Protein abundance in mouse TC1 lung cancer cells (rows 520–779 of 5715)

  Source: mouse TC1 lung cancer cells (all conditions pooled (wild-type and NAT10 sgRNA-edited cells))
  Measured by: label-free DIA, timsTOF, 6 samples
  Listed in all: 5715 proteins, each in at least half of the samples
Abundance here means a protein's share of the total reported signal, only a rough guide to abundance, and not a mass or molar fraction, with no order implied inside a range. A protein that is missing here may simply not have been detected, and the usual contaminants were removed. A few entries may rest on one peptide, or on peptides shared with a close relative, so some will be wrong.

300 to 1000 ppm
{"gene": "Abcf2", "accession": "Q99LE6", "protein_name": "ATP-binding cassette sub-family F member 2"}
{"gene": "Abracl", "accession": "Q4KML4", "protein_name": "Costars family protein ABRACL"}
{"gene": "Acaa2", "accession": "Q8BWT1", "protein_name": "3-ketoacyl-CoA thiolase, mitochondrial"}
{"gene": "Acaca", "accession": "Q5SWU9", "protein_name": "Acetyl-CoA carboxylase 1"}
{"gene": "Acly", "accession": "Q91V92", "protein_name": "ATP-citrate synthase"}
{"gene": "Aco2", "accession": "Q99KI0", "protein_name": "Aconitate hydratase, mitochondrial"}
{"gene": "Acot7", "accession": "Q91V12", "protein_name": "Cytosolic acyl coenzyme A thioester hydrolase"}
{"gene": "Acsl4", "accession": "Q9QUJ7", "protein_name": "Long-chain-fatty-acid--CoA ligase 4"}
{"gene": "Ahnak", "accession": "E9Q616", "protein_name": "AHNAK nucleoprotein (desmoyokin)"}
{"gene": "Ahsa1", "accession": "Q8BK64", "protein_name": "Activator of 90 kDa heat shock protein ATPase homolog 1"}
{"gene": "Ak2", "accession": "Q9WTP6", "protein_name": "Adenylate kinase 2, mitochondrial"}
{"gene": "Ak4", "accession": "Q9WUR9", "protein_name": "Adenylate kinase 4, mitochondrial"}
{"gene": "Anxa4", "accession": "P97429", "protein_name": "Annexin A4"}
{"gene": "Armh3", "accession": "Q6PD19", "protein_name": "Armadillo-like helical domain-containing protein 3"}
{"gene": "Arpc4", "accession": "P59999", "protein_name": "Actin-related protein 2/3 complex subunit 4"}
{"gene": "Ash2l", "accession": "Q91X20", "protein_name": "Set1/Ash2 histone methyltransferase complex subunit ASH2"}
{"gene": "Atp1a1", "accession": "Q8VDN2", "protein_name": "Sodium/potassium-transporting ATPase subunit alpha-1"}
{"gene": "Atp5me", "accession": "Q06185", "protein_name": "ATP synthase F(0) complex subunit e, mitochondrial"}
{"gene": "Bcap31", "accession": "Q61335", "protein_name": "B-cell receptor-associated protein 31"}
{"gene": "Ca13", "accession": "Q9D6N1", "protein_name": "Carbonic anhydrase 13"}
{"gene": "Cacybp", "accession": "Q9CXW3", "protein_name": "Calcyclin-binding protein"}
{"gene": "Capza2", "accession": "P47754", "protein_name": "F-actin-capping protein subunit alpha-2"}
{"gene": "Casp3", "accession": "P70677", "protein_name": "Caspase-3"}
{"gene": "Cmtr1", "accession": "Q9DBC3", "protein_name": "Cap-specific mRNA (nucleoside-2'-O-)-methyltransferase 1"}
{"gene": "Copa", "accession": "Q8CIE6", "protein_name": "Coatomer subunit alpha"}
{"gene": "Cpne1", "accession": "Q8C166", "protein_name": "Copine-1"}
{"gene": "Dars1", "accession": "Q922B2", "protein_name": "Aspartate--tRNA ligase, cytoplasmic"}
{"gene": "Ddah1", "accession": "Q9CWS0", "protein_name": "N(G),N(G)-dimethylarginine dimethylaminohydrolase 1"}
{"gene": "Dld", "accession": "O08749", "protein_name": "Dihydrolipoyl dehydrogenase, mitochondrial"}
{"gene": "Dlst", "accession": "Q9D2G2", "protein_name": "Dihydrolipoyllysine-residue succinyltransferase component of 2-oxoglutarate dehydrogenase complex, mitochondrial"}
{"gene": "Dut", "accession": "Q9CQ43", "protein_name": "Deoxyuridine 5'-triphosphate nucleotidohydrolase"}
{"gene": "Dync1h1", "accession": "Q9JHU4", "protein_name": "Cytoplasmic dynein 1 heavy chain 1"}
{"gene": "Edc4", "accession": "G5E896", "protein_name": "Enhancer of mRNA-decapping protein 4"}
{"gene": "Eif3l", "accession": "Q8QZY1", "protein_name": "Eukaryotic translation initiation factor 3 subunit L"}
{"gene": "Eif4e", "accession": "P63073", "protein_name": "Eukaryotic translation initiation factor 4E"}
{"gene": "Ero1a", "accession": "Q8R180", "protein_name": "ERO1-like protein alpha"}
{"gene": "Fam162a", "accession": "Q9D6U8", "protein_name": "Protein FAM162A"}
{"gene": "G6pdx", "accession": "Q00612", "protein_name": "Glucose-6-phosphate 1-dehydrogenase X"}
{"gene": "Gabpa", "accession": "Q00422", "protein_name": "GA-binding protein alpha chain"}
{"gene": "Galk1", "accession": "Q9R0N0", "protein_name": "Galactokinase"}
{"gene": "Gatad2a", "accession": "Q8CHY6", "protein_name": "Transcriptional repressor p66 alpha"}
{"gene": "Glrx3", "accession": "Q9CQM9", "protein_name": "Glutaredoxin-3"}
{"gene": "Glud1", "accession": "P26443", "protein_name": "Glutamate dehydrogenase 1, mitochondrial"}
{"gene": "Gmps", "accession": "Q3THK7", "protein_name": "GMP synthase [glutamine-hydrolyzing]"}
{"gene": "Gnb1", "accession": "P62874", "protein_name": "Guanine nucleotide-binding protein G(I)/G(S)/G(T) subunit beta-1"}
{"gene": "Gtf3c5", "accession": "Q8R2T8", "protein_name": "General transcription factor 3C polypeptide 5"}
{"gene": "Hars1", "accession": "Q61035", "protein_name": "Histidine--tRNA ligase, cytoplasmic"}
{"gene": "Hnrnpul2", "accession": "Q00PI9", "protein_name": "Heterogeneous nuclear ribonucleoprotein U-like protein 2"}
{"gene": "Hspa4l", "accession": "P48722", "protein_name": "Heat shock 70 kDa protein 4L"}
{"gene": "Igf2bp2", "accession": "Q5SF07", "protein_name": "Insulin-like growth factor 2 mRNA-binding protein 2"}
{"gene": "Igfals", "accession": "A0A0R4J0S2", "protein_name": "Insulin-like growth factor binding protein, acid labile subunit"}
{"gene": "Ilf2", "accession": "Q9CXY6", "protein_name": "Interleukin enhancer-binding factor 2"}
{"gene": "Itgb1", "accession": "P09055", "protein_name": "Integrin beta-1"}
{"gene": "Kdm3b", "accession": "Q6ZPY7", "protein_name": "Lysine-specific demethylase 3B"}
{"gene": "Lap3", "accession": "Q9CPY7", "protein_name": "Cytosol aminopeptidase"}
{"gene": "Mcm3", "accession": "P25206", "protein_name": "DNA replication licensing factor MCM3"}
{"gene": "Mcm5", "accession": "P49718", "protein_name": "DNA replication licensing factor MCM5"}
{"gene": "Mcm6", "accession": "P97311", "protein_name": "DNA replication licensing factor MCM6"}
{"gene": "Mcu", "accession": "Q3UMR5", "protein_name": "Calcium uniporter protein, mitochondrial"}
{"gene": "Mix23", "accession": "Q8R3Q6", "protein_name": "Protein MIX23"}
{"gene": "Mrpl37", "accession": "Q921S7", "protein_name": "Large ribosomal subunit protein mL37"}
{"gene": "Mrpl9", "accession": "Q99N94", "protein_name": "Large ribosomal subunit protein bL9m"}
{"gene": "Mtap", "accession": "Q9CQ65", "protein_name": "S-methyl-5'-thioadenosine phosphorylase"}
{"gene": "Myl12a", "accession": "Q6ZWQ9", "protein_name": "Myosin, light chain 12A, regulatory, non-sarcomeric"}
{"gene": "Naa15", "accession": "G3X8Y3", "protein_name": "N(alpha)-acetyltransferase 15, NatA auxiliary subunit"}
{"gene": "Nedd4", "accession": "P46935", "protein_name": "E3 ubiquitin-protein ligase NEDD4"}
{"gene": "Nup50", "accession": "Q9JIH2", "protein_name": "Nuclear pore complex protein Nup50"}
{"gene": "Parp1", "accession": "Q921K2", "protein_name": "Poly [ADP-ribose] polymerase"}
{"gene": "Pdha1", "accession": "P35486", "protein_name": "Pyruvate dehydrogenase E1 component subunit alpha, somatic form, mitochondrial"}
{"gene": "Pdk3", "accession": "Q922H2", "protein_name": "[Pyruvate dehydrogenase (acetyl-transferring)] kinase isozyme 3, mitochondrial"}
{"gene": "Pgls", "accession": "Q9CQ60", "protein_name": "6-phosphogluconolactonase"}
{"gene": "Plin3", "accession": "Q9DBG5", "protein_name": "Perilipin-3"}
{"gene": "Pls3", "accession": "Q99K51", "protein_name": "Plastin-3"}
{"gene": "Psmb3", "accession": "Q9R1P1", "protein_name": "Proteasome subunit beta type-3"}
{"gene": "Psmb4", "accession": "P99026", "protein_name": "Proteasome subunit beta type-4"}
{"gene": "Psmb5", "accession": "O55234", "protein_name": "Proteasome subunit beta type-5"}
{"gene": "Psmc3", "accession": "O88685", "protein_name": "26S proteasome regulatory subunit 6A"}
{"gene": "Psmc5", "accession": "P62196", "protein_name": "26S proteasome regulatory subunit 8"}
{"gene": "Psmd12", "accession": "Q9D8W5", "protein_name": "26S proteasome non-ATPase regulatory subunit 12"}
{"gene": "Psmd7", "accession": "P26516", "protein_name": "26S proteasome non-ATPase regulatory subunit 7"}
{"gene": "Ptma", "accession": "P26350", "protein_name": "Prothymosin alpha"}
{"gene": "Qars1", "accession": "Q8BML9", "protein_name": "Glutamine--tRNA ligase"}
{"gene": "Qdpr", "accession": "Q8BVI4", "protein_name": "Dihydropteridine reductase"}
{"gene": "Rab11b", "accession": "P46638", "protein_name": "Ras-related protein Rab-11B"}
{"gene": "Raly", "accession": "Q64012", "protein_name": "RNA-binding protein Raly"}
{"gene": "Ranbp1", "accession": "P34022", "protein_name": "Ran-specific GTPase-activating protein"}
{"gene": "Rbm14", "accession": "Q8C2Q3", "protein_name": "RNA-binding protein 14"}
{"gene": "Rcc1", "accession": "Q8VE37", "protein_name": "Regulator of chromosome condensation"}
{"gene": "Rdx", "accession": "P26043", "protein_name": "Radixin"}
{"gene": "Rpl36a", "accession": "P83882", "protein_name": "Large ribosomal subunit protein eL42"}
{"gene": "Rsl1d1", "accession": "Q8BVY0", "protein_name": "Ribosomal L1 domain-containing protein 1"}
{"gene": "Rtcb", "accession": "Q99LF4", "protein_name": "RNA-splicing ligase RtcB homolog"}
{"gene": "Sec23b", "accession": "Q9D662", "protein_name": "Protein transport protein Sec23B"}
{"gene": "Skic8", "accession": "Q9ERF3", "protein_name": "Superkiller complex protein 8"}
{"gene": "Snrnp200", "accession": "Q6P4T2", "protein_name": "U5 small nuclear ribonucleoprotein 200 kDa helicase"}
{"gene": "Strap", "accession": "Q9Z1Z2", "protein_name": "Serine-threonine kinase receptor-associated protein"}
{"gene": "Tcerg1", "accession": "Q8CGF7", "protein_name": "Transcription elongation regulator 1"}
{"gene": "Thop1", "accession": "A0A0R4IZY0", "protein_name": "Thimet oligopeptidase"}
{"gene": "Tmed10", "accession": "Q9D1D4", "protein_name": "Transmembrane emp24 domain-containing protein 10"}
{"gene": "Tmpo", "accession": "Q61029", "protein_name": "Lamina-associated polypeptide 2, isoforms beta/delta/epsilon/gamma"}
{"gene": "Tnpo1", "accession": "Q8BFY9", "protein_name": "Transportin-1"}
{"gene": "Tomm40", "accession": "Q9QYA2", "protein_name": "Mitochondrial import receptor subunit TOM40 homolog"}
{"gene": "Top1", "accession": "Q04750", "protein_name": "DNA topoisomerase 1"}
{"gene": "Top2a", "accession": "Q01320", "protein_name": "DNA topoisomerase 2-alpha"}
{"gene": "Ttll12", "accession": "Q3UDE2", "protein_name": "Tubulin--tyrosine ligase-like protein 12"}
{"gene": "Tufm", "accession": "Q8BFR5", "protein_name": "Elongation factor Tu, mitochondrial"}
{"gene": "Txnl1", "accession": "Q8CDN6", "protein_name": "Thioredoxin-like protein 1"}
{"gene": "Ube2l3", "accession": "P68037", "protein_name": "Ubiquitin-conjugating enzyme E2 L3"}
{"gene": "Ube3c", "accession": "Q80U95", "protein_name": "Ubiquitin-protein ligase E3C"}
{"gene": "Umps", "accession": "P13439", "protein_name": "Uridine 5'-monophosphate synthase"}
{"gene": "Wdr12", "accession": "Q9JJA4", "protein_name": "Ribosome biogenesis protein WDR12"}
{"gene": "Xrn2", "accession": "Q9DBR1", "protein_name": "5'-3' exoribonuclease 2"}
{"gene": "Ywhag", "accession": "P61982", "protein_name": "14-3-3 protein gamma"}

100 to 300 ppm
{"symbol": "Acadvl", "accession": "P50544", "name": "Very long-chain specific acyl-CoA dehydrogenase, mitochondrial"}
{"symbol": "Acot9", "accession": "Q9R0X4", "name": "Acyl-coenzyme A thioesterase 9, mitochondrial"}
{"symbol": "Actr3", "accession": "Q99JY9", "name": "Actin-related protein 3"}
{"symbol": "Adss2", "accession": "P46664", "name": "Adenylosuccinate synthetase isozyme 2"}
{"symbol": "Agk", "accession": "Q9ESW4", "name": "Acylglycerol kinase, mitochondrial"}
{"symbol": "Aimp2", "accession": "Q8R010", "name": "Aminoacyl tRNA synthase complex-interacting multifunctional protein 2"}
{"symbol": "Akr1a1", "accession": "Q9JII6", "name": "Aldo-keto reductase family 1 member A1"}
{"symbol": "Anxa6", "accession": "P14824", "name": "Annexin A6"}
{"symbol": "Apex1", "accession": "P28352", "name": "DNA repair nuclease/redox regulator APEX1"}
{"symbol": "Arf4", "accession": "P61750", "name": "ADP-ribosylation factor 4"}
{"symbol": "Arpc5", "accession": "Q9CPW4", "name": "Actin-related protein 2/3 complex subunit 5"}
{"symbol": "Asph", "accession": "Q8BSY0", "name": "Aspartyl/asparaginyl beta-hydroxylase"}
{"symbol": "Atox1", "accession": "O08997", "name": "Copper transport protein ATOX1"}
{"symbol": "Atp2a2", "accession": "O55143", "name": "Sarcoplasmic/endoplasmic reticulum calcium ATPase 2"}
{"symbol": "Atp5f1c", "accession": "Q91VR2", "name": "ATP synthase F(1) complex subunit gamma, mitochondrial"}
{"symbol": "Atp5if1", "accession": "O35143", "name": "ATPase inhibitor, mitochondrial"}
{"symbol": "Atp5mg", "accession": "Q9CPQ8", "name": "ATP synthase F(0) complex subunit g, mitochondrial"}
{"symbol": "Atp5mj", "accession": "P56379", "name": "ATP synthase F(0) complex subunit j, mitochondrial"}
{"symbol": "Atp6v1a", "accession": "P50516", "name": "V-type proton ATPase catalytic subunit A"}
{"symbol": "Bag6", "accession": "Q9Z1R2", "name": "Large proline-rich protein BAG6"}
{"symbol": "Bsg", "accession": "P18572", "name": "Basigin"}
{"symbol": "Bub3", "accession": "Q9WVA3", "name": "Mitotic checkpoint protein BUB3"}
{"symbol": "Caprin1", "accession": "Q60865", "name": "Caprin-1"}
{"symbol": "Castor1", "accession": "Q9CWQ8", "name": "Cytosolic arginine sensor for mTORC1 subunit 1"}
{"symbol": "Cbx3", "accession": "P23198", "name": "Chromobox protein homolog 3"}
{"symbol": "Cd63", "accession": "P41731", "name": "CD63 antigen"}
{"symbol": "Cdk1", "accession": "P11440", "name": "Cyclin-dependent kinase 1"}
{"symbol": "Clic4", "accession": "Q9QYB1", "name": "Chloride intracellular channel protein 4"}
{"symbol": "Copg1", "accession": "Q9QZE5", "name": "Coatomer subunit gamma-1"}
{"symbol": "Cox4i1", "accession": "P19783", "name": "Cytochrome c oxidase subunit 4 isoform 1, mitochondrial"}
{"symbol": "Cpne3", "accession": "Q8BT60", "name": "Copine-3"}
{"symbol": "Ctbp2", "accession": "P56546", "name": "C-terminal-binding protein 2"}
{"symbol": "Ctsb", "accession": "P10605", "name": "Cathepsin B"}
{"symbol": "Ctsl", "accession": "P06797", "name": "Procathepsin L"}
{"symbol": "Cyb5b", "accession": "Q9CQX2", "name": "Cytochrome b5 type B"}
{"symbol": "Ddx1", "accession": "Q91VR5", "name": "ATP-dependent RNA helicase DDX1"}
{"symbol": "Ddx51", "accession": "Q6P9R1", "name": "ATP-dependent RNA helicase DDX51"}
{"symbol": "Ddx6", "accession": "P54823", "name": "Probable ATP-dependent RNA helicase DDX6"}
{"symbol": "Dek", "accession": "Q7TNV0", "name": "Protein DEK"}
{"symbol": "Dhx37", "accession": "Q6NZL1", "name": "RNA helicase"}
{"symbol": "Dimt1", "accession": "Q9D0D4", "name": "Dimethyladenosine transferase"}
{"symbol": "Dnaja2", "accession": "Q9QYJ0", "name": "DnaJ homolog subfamily A member 2"}
{"symbol": "Dpysl2", "accession": "O08553", "name": "Dihydropyrimidinase-related protein 2"}
{"symbol": "Dynll2", "accession": "Q9D0M5", "name": "Dynein light chain 2, cytoplasmic"}
{"symbol": "Eif2a", "accession": "Q8BJW6", "name": "Eukaryotic translation initiation factor 2A"}
{"symbol": "Eif3g", "accession": "Q9Z1D1", "name": "Eukaryotic translation initiation factor 3 subunit G"}
{"symbol": "Eif3m", "accession": "Q99JX4", "name": "Eukaryotic translation initiation factor 3 subunit M"}
{"symbol": "Eif5b", "accession": "Q05D44", "name": "Eukaryotic translation initiation factor 5B"}
{"symbol": "Eif6", "accession": "O55135", "name": "Eukaryotic translation initiation factor 6"}
{"symbol": "Extl2", "accession": "Q9ES89", "name": "Exostosin-like 2"}
{"symbol": "Fabp5", "accession": "Q05816", "name": "Fatty acid-binding protein 5"}
{"symbol": "Farsa", "accession": "Q8C0C7", "name": "Phenylalanine--tRNA ligase alpha subunit"}
{"symbol": "Farsb", "accession": "Q9WUA2", "name": "Phenylalanine--tRNA ligase beta subunit"}
{"symbol": "Fen1", "accession": "P39749", "name": "Flap endonuclease 1"}
{"symbol": "Fh", "accession": "P97807", "name": "Fumarate hydratase, mitochondrial"}
{"symbol": "Fkbp2", "accession": "P45878", "name": "Peptidyl-prolyl cis-trans isomerase FKBP2"}
{"symbol": "Fn1", "accession": "A0A087WR50", "name": "Fibronectin"}
{"symbol": "Fubp1", "accession": "Q91WJ8", "name": "Far upstream element-binding protein 1"}
{"symbol": "Fxr1", "accession": "Q61584", "name": "RNA-binding protein FXR1"}
{"symbol": "Fxr2", "accession": "A0A991EKZ2", "name": "FMR1 autosomal homolog 2"}
{"symbol": "Gga2", "accession": "Q6P5E6", "name": "ADP-ribosylation factor-binding protein GGA2"}
{"symbol": "Gps1", "accession": "Q99LD4", "name": "COP9 signalosome complex subunit 1"}
{"symbol": "Gsn", "accession": "P13020", "name": "Gelsolin"}
{"symbol": "H2ac4/H2ac6/H2ac7/…", "accession": "C0HKE1", "name": "Histone H2A type 1-B"}
{"symbol": "Hdlbp", "accession": "Q8VDJ3", "name": "Vigilin"}
{"symbol": "Hectd1", "accession": "Q69ZR2", "name": "E3 ubiquitin-protein ligase HECTD1"}
{"symbol": "Hmga2", "accession": "P52927", "name": "High mobility group protein HMGI-C"}
{"symbol": "Hsd17b4", "accession": "P51660", "name": "Peroxisomal multifunctional enzyme type 2"}
{"symbol": "Idh3b", "accession": "Q91VA7", "name": "Isocitrate dehydrogenase"}
{"symbol": "Ier5", "accession": "O89113", "name": "Immediate early response gene 5 protein"}
{"symbol": "Immt", "accession": "Q8CAQ8", "name": "MICOS complex subunit Mic60"}
{"symbol": "Impa1", "accession": "O55023", "name": "Inositol monophosphatase 1"}
{"symbol": "Kirrel1", "accession": "Q80W68", "name": "Kin of IRRE-like protein 1"}
{"symbol": "Lamb1", "accession": "P02469", "name": "Laminin subunit beta-1"}
{"symbol": "Lman2", "accession": "Q9DBH5", "name": "Vesicular integral-membrane protein VIP36"}
{"symbol": "Lnpep", "accession": "Q8C129", "name": "Leucyl-cystinyl aminopeptidase"}
{"symbol": "M6pr", "accession": "P24668", "name": "Cation-dependent mannose-6-phosphate receptor"}
{"symbol": "Magoh", "accession": "P61327", "name": "Protein mago nashi homolog"}
{"symbol": "Map1b", "accession": "P14873", "name": "Microtubule-associated protein 1B"}
{"symbol": "Mcm2", "accession": "P97310", "name": "DNA replication licensing factor MCM2"}
{"symbol": "Mcm4", "accession": "P49717", "name": "DNA replication licensing factor MCM4"}
{"symbol": "Mtatp8", "accession": "P03930", "name": "ATP synthase F(0) complex subunit 8"}
{"symbol": "Naa50", "accession": "Q6PGB6", "name": "N-alpha-acetyltransferase 50"}
{"symbol": "Nampt", "accession": "Q99KQ4", "name": "Nicotinamide phosphoribosyltransferase"}
{"symbol": "Ndufa4", "accession": "Q62425", "name": "Cytochrome c oxidase subunit NDUFA4"}
{"symbol": "Nudt21", "accession": "Q9CQF3", "name": "Cleavage and polyadenylation specificity factor subunit 5"}
{"symbol": "Nup93", "accession": "Q8BJ71", "name": "Nuclear pore complex protein Nup93"}
{"symbol": "Oat", "accession": "P29758", "name": "Ornithine aminotransferase, mitochondrial"}
{"symbol": "Ogdh", "accession": "Q60597", "name": "2-oxoglutarate dehydrogenase complex component E1"}
{"symbol": "Oxct1", "accession": "Q9D0K2", "name": "Succinyl-CoA:3-ketoacid coenzyme A transferase 1, mitochondrial"}
{"symbol": "Papola", "accession": "Q61183", "name": "Poly(A) polymerase alpha"}
{"symbol": "Pck2", "accession": "Q8BH04", "name": "Phosphoenolpyruvate carboxykinase [GTP], mitochondrial"}
{"symbol": "Pdcd5", "accession": "P56812", "name": "Programmed cell death protein 5"}
{"symbol": "Pds5b", "accession": "Q4VA53", "name": "Sister chromatid cohesion protein PDS5 homolog B"}
{"symbol": "Pfas", "accession": "Q5SUR0", "name": "Phosphoribosylformylglycinamidine synthase"}
{"symbol": "Pfdn2", "accession": "O70591", "name": "Prefoldin subunit 2"}
{"symbol": "Pgm1", "accession": "Q9D0F9", "name": "Phosphoglucomutase-1"}
{"symbol": "Plod1", "accession": "Q9R0E2", "name": "Procollagen-lysine,2-oxoglutarate 5-dioxygenase 1"}
{"symbol": "Pnpt1", "accession": "Q8K1R3", "name": "Polyribonucleotide nucleotidyltransferase 1, mitochondrial"}
{"symbol": "Poldip2", "accession": "Q91VA6", "name": "Polymerase delta-interacting protein 2"}
{"symbol": "Polr1c", "accession": "P52432", "name": "DNA-directed RNA polymerases I and III subunit RPAC1"}
{"symbol": "Por", "accession": "P37040", "name": "NADPH--cytochrome P450 reductase"}
{"symbol": "Ppp2ca", "accession": "P63330", "name": "Serine/threonine-protein phosphatase 2A catalytic subunit alpha isoform"}
{"symbol": "Ppp2r2a", "accession": "Q6P1F6", "name": "Serine/threonine-protein phosphatase 2A 55 kDa regulatory subunit B alpha isoform"}
{"symbol": "Prdx5", "accession": "P99029", "name": "Peroxiredoxin-5, mitochondrial"}
{"symbol": "Prkcsh", "accession": "O08795", "name": "Glucosidase 2 subunit beta"}
{"symbol": "Prpf8", "accession": "Q99PV0", "name": "Pre-mRNA-processing-splicing factor 8"}
{"symbol": "Psma2", "accession": "P49722", "name": "Proteasome subunit alpha type-2"}
{"symbol": "Psmb2", "accession": "Q9R1P3", "name": "Proteasome subunit beta type-2"}
{"symbol": "Psmb7", "accession": "P70195", "name": "Proteasome subunit beta type-7"}
{"symbol": "Psmd14", "accession": "O35593", "name": "26S proteasome non-ATPase regulatory subunit 14"}
{"symbol": "Psmd3", "accession": "P14685", "name": "26S proteasome non-ATPase regulatory subunit 3"}
{"symbol": "Psmd6", "accession": "Q99JI4", "name": "26S proteasome non-ATPase regulatory subunit 6"}
{"symbol": "Rab6a", "accession": "P35279", "name": "Ras-related protein Rab-6A"}
{"symbol": "Rangap1", "accession": "P46061", "name": "Ran GTPase-activating protein 1"}
{"symbol": "Rbm39", "accession": "Q8VH51", "name": "RNA-binding protein 39"}
{"symbol": "Rbm8a", "accession": "Q9CWZ3", "name": "RNA-binding protein 8A"}
{"symbol": "Rbmx", "accession": "Q9WV02", "name": "RNA-binding motif protein, X chromosome"}
{"symbol": "Rbmxl1", "accession": "Q91VM5", "name": "RNA binding motif protein, X-linked-like-1"}
{"symbol": "Rfc1", "accession": "P35601", "name": "Replication factor C subunit 1"}
{"symbol": "Rhoc", "accession": "Q62159", "name": "Rho-related GTP-binding protein RhoC"}
{"symbol": "Rpl7l1", "accession": "Q9D8M4", "name": "Large ribosomal subunit protein uL30-like 1"}
{"symbol": "Rpn2", "accession": "Q9DBG6", "name": "Dolichyl-diphosphooligosaccharide--protein glycosyltransferase subunit 2"}
{"symbol": "Rrm1", "accession": "P07742", "name": "Ribonucleoside-diphosphate reductase large subunit"}
{"symbol": "Sdha", "accession": "Q8K2B3", "name": "Succinate dehydrogenase [ubiquinone] flavoprotein subunit, mitochondrial"}
{"symbol": "Septin11", "accession": "Q8C1B7", "name": "Septin-11"}
{"symbol": "Septin7", "accession": "E9Q1G8", "name": "Septin"}
{"symbol": "Slc25a24", "accession": "Q8BMD8", "name": "Mitochondrial adenyl nucleotide antiporter SLC25A24"}
{"symbol": "Snrnp70", "accession": "Q62376", "name": "U1 small nuclear ribonucleoprotein 70 kDa"}
{"symbol": "Snu13", "accession": "Q9D0T1", "name": "NHP2-like protein 1"}
{"symbol": "Sptbn1", "accession": "Q62261", "name": "Spectrin beta chain, non-erythrocytic 1"}
{"symbol": "Srrm1", "accession": "Q52KI8", "name": "Serine/arginine repetitive matrix protein 1"}
{"symbol": "Sub1", "accession": "P11031", "name": "Activated RNA polymerase II transcriptional coactivator p15"}
{"symbol": "Suclg1", "accession": "Q9WUM5", "name": "Succinate--CoA ligase [ADP/GDP-forming] subunit alpha, mitochondrial"}
{"symbol": "Surf4", "accession": "Q64310", "name": "Surfeit locus protein 4"}
{"symbol": "Tarbp1", "accession": "E9Q368", "name": "tRNA (guanosine(18)-2'-O)-methyltransferase TARBP1"}
{"symbol": "Tfrc", "accession": "Q62351", "name": "Transferrin receptor protein 1"}
{"symbol": "Txnrd1", "accession": "Q9JMH6", "name": "Thioredoxin reductase 1, cytoplasmic"}
{"symbol": "Ublcp1", "accession": "Q8BGR9", "name": "Ubiquitin-like domain-containing CTD phosphatase 1"}
{"symbol": "Ubxn1", "accession": "Q922Y1", "name": "UBX domain-containing protein 1"}
{"symbol": "Unc45a", "accession": "Q99KD5", "name": "Protein unc-45 homolog A"}
{"symbol": "Vapa", "accession": "Q9WV55", "name": "Vesicle-associated membrane protein-associated protein A"}
{"symbol": "Vcl", "accession": "Q64727", "name": "Vinculin"}
{"symbol": "Vps35", "accession": "Q9EQH3", "name": "Vacuolar protein sorting-associated protein 35"}
{"symbol": "Wdr5", "accession": "P61965", "name": "WD repeat-containing protein 5"}
{"symbol": "Yars1", "accession": "Q91WQ3", "name": "Tyrosine--tRNA ligase, cytoplasmic"}
{"symbol": "Ywhaq", "accession": "P68254", "name": "14-3-3 protein theta"}